NP_001231762.1, alcohol dehydrogenase class-3, Sus scrofa

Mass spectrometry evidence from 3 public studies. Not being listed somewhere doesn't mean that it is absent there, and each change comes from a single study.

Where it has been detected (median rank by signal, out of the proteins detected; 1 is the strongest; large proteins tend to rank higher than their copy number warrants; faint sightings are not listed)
  muscle satellite cells  #870 of 2700 (1 study)
  heart  #630 of 1300 (2 studies, 520 to 730)
  skeletal muscle  #810 of 1800 (2 studies, 730 to 880)
  skeletal muscle (thigh)  #980 of 1700 (1 study)
  skeletal muscle (upper arm)  #1100 of 1600 (1 study)